Title: JIP4 Uncharacterized protein JIP4 in Saccharomyces cerevisiae

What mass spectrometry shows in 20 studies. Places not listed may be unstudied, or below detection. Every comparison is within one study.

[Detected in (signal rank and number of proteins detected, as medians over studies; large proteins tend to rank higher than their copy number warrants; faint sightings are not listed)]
cultured cells  no. 2500 of 4400 (11 studies, middle half 2200 to 2600)

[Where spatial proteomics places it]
cytosol  yeast cells

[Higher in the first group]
2 ug/ml tunicamycin (3 h) vs untreated [whole-cell homogenate of Saccharomyces cerevisiae (strain SSY122) cells grown in SCD medium]: quantified only in tunicamycin (n=3)

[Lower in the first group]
oleate vs glucose as carbon source [whole cells of Saccharomyces cerevisiae strain BY4741]: 2× (n=4)

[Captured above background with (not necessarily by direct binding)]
eGFP-Atg8 pull-down (wild-type Ede1) vs untagged control [anti-GFP pull-downs from rapamycin-treated Saccharomyces cerevisiae cells]: 4.2× (n=4)
FLAG-tagged Jlp2 pull-down vs HA-tagged Jlp2 control [anti-FLAG pull-downs from Saccharomyces cerevisiae cells]: 7.6× (n=4)
microcystin-LR beads (exponentially growing cells) vs empty beads [pull-downs from Saccharomyces cerevisiae cell lysates]: 2× (n=3)
EWS::FLI1-expressing cells vs empty plasmid cells, anti-EWSR1 pull-down [anti-EWSR1 immunoprecipitates from Saccharomyces cerevisiae cells]: 3.2× (n=3)

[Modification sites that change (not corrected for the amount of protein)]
S321 phosphorylation (Q03361): 8 days of starvation vs exponential growth, both untreated [Saccharomyces cerevisiae cells grown in SD medium]: 7.9× higher (n=3)
S321 phosphorylation (Q03361): starvation vs exponential growth [Saccharomyces cerevisiae BY4741 cells]: 7.3× higher (n=2)
S323 phosphorylation (Q03361): rapamycin for 1 h vs untreated, in npr1 deletion cells [Saccharomyces cerevisiae cells grown in synthetic dextrose complete medium]: 1.5× higher (n=3)
S360 phosphorylation (Q03361): 8 days of starvation vs exponential growth, both untreated [Saccharomyces cerevisiae cells grown in SD medium]: 2× higher (n=3)
S360 phosphorylation (Q03361): starvation vs exponential growth [Saccharomyces cerevisiae BY4741 cells]: 1.7× higher (n=2)
S48 phosphorylation (Q03361): Ppz1 overexpression vs wild type, 240 min in galactose [Saccharomyces cerevisiae BY4741 and GAL1-PPZ1 strain cells grown on raffinose and shifted to galactose]: 4.8× lower (n=4)
S510 phosphorylation (Q03361): PKA inhibitor vs untreated, in exponential growth [Saccharomyces cerevisiae cells grown in SD medium]: 3.3× lower (n=3)
S510 phosphorylation (Q03361): PKA inhibitor vs untreated, under heat shock [Saccharomyces cerevisiae cells grown in SD medium]: 8.5× lower (n=3)
S510 phosphorylation (Q03361): 8 days of starvation vs exponential growth, both untreated [Saccharomyces cerevisiae cells grown in SD medium]: 2.7× lower (n=3)
S55 phosphorylation (Q03361): Ppz1 overexpression vs wild type, 240 min in galactose [Saccharomyces cerevisiae BY4741 and GAL1-PPZ1 strain cells grown on raffinose and shifted to galactose]: 8.1× lower (n=4)
S568 phosphorylation (Q03361): nitrogen starvation vs exponential growth, wild type [Saccharomyces cerevisiae wild-type cells grown in synthetic dextrose complete medium]: 1.8× higher (n=6)
S577 phosphorylation (Q03361): nitrogen starvation vs exponential growth, wild type [Saccharomyces cerevisiae wild-type cells grown in synthetic dextrose complete medium]: 3.7× lower (n=6)
S592 phosphorylation (Q03361): nitrogen starvation vs exponential growth, wild type [Saccharomyces cerevisiae wild-type cells grown in synthetic dextrose complete medium]: 1.7× lower (n=6)
S649 phosphorylation (Q03361): 8 days of starvation vs exponential growth, both untreated [Saccharomyces cerevisiae cells grown in SD medium]: quantified only in day 8 untreated (n=3)
S652 phosphorylation (Q03361): 8 days of starvation vs exponential growth, both untreated [Saccharomyces cerevisiae cells grown in SD medium]: quantified only in day 8 untreated (n=3)
S686 phosphorylation (Q03361): nitrogen starvation vs exponential growth, wild type [Saccharomyces cerevisiae wild-type cells grown in synthetic dextrose complete medium]: 1.7× higher (n=6)
S689 phosphorylation (Q03361): nitrogen starvation vs exponential growth, wild type [Saccharomyces cerevisiae wild-type cells grown in synthetic dextrose complete medium]: 1.6× higher (n=6)
S718 phosphorylation (Q03361): nitrogen starvation vs exponential growth, wild type [Saccharomyces cerevisiae wild-type cells grown in synthetic dextrose complete medium]: 2× higher (n=6)
S722 phosphorylation (Q03361): nitrogen starvation vs exponential growth, wild type [Saccharomyces cerevisiae wild-type cells grown in synthetic dextrose complete medium]: 2× higher (n=6)
S726 phosphorylation (Q03361): nitrogen starvation vs exponential growth, wild type [Saccharomyces cerevisiae wild-type cells grown in synthetic dextrose complete medium]: 2.3× higher (n=6)
S726 phosphorylation (Q03361): starvation vs exponential growth [Saccharomyces cerevisiae BY4741 cells]: 7.7× lower (n=2)
S775 phosphorylation (Q03361): starvation vs exponential growth [Saccharomyces cerevisiae BY4741 cells]: 4.2× higher (n=2)
S787 phosphorylation (Q03361): nitrogen starvation vs exponential growth, wild type [Saccharomyces cerevisiae wild-type cells grown in synthetic dextrose complete medium]: 1.9× higher (n=6)
S804 phosphorylation (Q03361): nitrogen starvation vs exponential growth, wild type [Saccharomyces cerevisiae wild-type cells grown in synthetic dextrose complete medium]: 1.7× higher (n=6)
S804 and/or S807 phosphorylation (Q03361): Ppz1 overexpression vs wild type, 240 min in galactose [Saccharomyces cerevisiae BY4741 and GAL1-PPZ1 strain cells grown on raffinose and shifted to galactose]: 4.9× lower (n=4)
S82 phosphorylation (Q03361): nitrogen starvation vs exponential growth, wild type [Saccharomyces cerevisiae wild-type cells grown in synthetic dextrose complete medium]: 1.5× higher (n=6)
S853 phosphorylation (Q03361): nitrogen starvation vs exponential growth, wild type [Saccharomyces cerevisiae wild-type cells grown in synthetic dextrose complete medium]: 2.7× higher (n=6)
S86 phosphorylation (Q03361): rapamycin for 1 h vs untreated, in npr1 deletion cells [Saccharomyces cerevisiae cells grown in synthetic dextrose complete medium]: 1.6× higher (n=3)
S86 phosphorylation (Q03361): nitrogen starvation vs exponential growth, wild type [Saccharomyces cerevisiae wild-type cells grown in synthetic dextrose complete medium]: 1.6× higher (n=6)
T234 phosphorylation (Q03361): nitrogen starvation vs exponential growth, wild type [Saccharomyces cerevisiae wild-type cells grown in synthetic dextrose complete medium]: 1.7× lower (n=6)
T573 phosphorylation (Q03361): nitrogen starvation vs exponential growth, wild type [Saccharomyces cerevisiae wild-type cells grown in synthetic dextrose complete medium]: 1.6× higher (n=6)